**Homo sapiens Beta-crystallin B1 (CRYBB1) [P53674]**

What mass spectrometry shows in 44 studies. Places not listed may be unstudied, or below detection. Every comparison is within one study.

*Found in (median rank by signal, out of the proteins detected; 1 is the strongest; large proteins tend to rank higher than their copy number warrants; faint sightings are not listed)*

lens: rank 4 of 880 (2 studies, 4 to 5)
anterior lens capsule: rank 32 of 5500 (1 study)
teratoma: rank 250 of 3400 (1 study)
stem cell-derived cardiomyocyte aggregates: rank 400 of 4000 (1 study)
vitreous humor: rank 170 of 600 (4 studies, 41 to 380)
CHLA-266 cells: rank 510 of 2700 (1 study)
MM.1S cells: rank 810 of 5400 (7 studies, 73 to 1900)
lens capsule: rank 360 of 680 (2 studies, 250 to 470)
RPMI-8226 cells: rank 1100 of 6200 (2 studies, 260 to 2000)
iPSC-derived macrophages: rank 1200 of 7200 (2 studies, 780 to 1700)
aqueous humor: rank 520 of 1300 (2 studies, 220 to 830)
microglia: rank 1900 of 7200 (1 study)
iPSC-derived microglia: rank 2100 of 6500 (3 studies, 1100 to 2200)
LP-1 cells: rank 2800 of 8100 (1 study)
JJN-3 cells: rank 3600 of 8400 (1 study)
THP-1 macrophages: rank 3200 of 6300 (2 studies, 2700 to 3800)
monocyte-derived macrophages: rank 3200 of 5800 (1 study)
choroid plexus organoids: rank 3500 of 6300 (1 study)
telencephalic organoids: rank 3700 of 5900 (1 study)
THP-1 macrophages (Homo sapiens with Vaccinia virus): rank 4300 of 7200 (1 study)
iPSC-derived astrocytes (Homo sapiens with JC polyomavirus): rank 4600 of 7600 (1 study)
U2OS cells: rank 4700 of 7700 (4 studies, 1000 to 6600)
OPM-2 cells: rank 5600 of 8100 (1 study)

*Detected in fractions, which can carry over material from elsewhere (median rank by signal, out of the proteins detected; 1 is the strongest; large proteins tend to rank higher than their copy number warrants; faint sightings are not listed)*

lens, urea-insoluble fraction: rank 4 of 400 (1 study)
aqueous humor, depleted of abundant proteins: rank 81 of 530 (1 study)
retina, RIPA buffer extract: rank 820 of 4600 (1 study)
hippocampus, RIPA buffer extract: rank 790 of 4200 (1 study)
retina, lysis buffer extract: rank 950 of 4400 (1 study)
hippocampus, lysis buffer extract: rank 940 of 4300 (1 study)

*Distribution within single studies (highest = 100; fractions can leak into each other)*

Kasumi-10 cells 100, TANOUE cells 67, P30-OHKUBO cells 55, COG-LL-319h cells 49, down to PEER cells 7

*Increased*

urea-insoluble fraction of human lenses | middle-aged (48-64 years) vs young (18-22 years) transparent lenses | 3.1× (n=4)

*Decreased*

human KOLF2.1J iPSCs differentiated into neurons in culture | day 3 of neuronal differentiation vs undifferentiated iPSCs | quantified only in day 0 (n=5)
in vitro polarized macrophages derived from blood monocytes of healthy donors | M1 polarization (LPS + IFN-gamma) vs M2 polarization (IL-4 + IL-13) | quantified only in M2 macrophages (n=3)
PMA-differentiated human THP-1 macrophages | MVA infection (12 h) vs mock-infected (12 h) | 1.6× (n=2)
PMA-differentiated human THP-1 macrophages | MVA infection with cytosine arabinoside (12 h) vs mock-infected (12 h) | 1.7× (n=2)

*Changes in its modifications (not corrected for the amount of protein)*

S8 phosphorylation (P53674): human 59M ovarian cancer cells | CT45 siRNA vs control siRNA, carboplatin | quantified only in siCtrl carboplatin (n=4)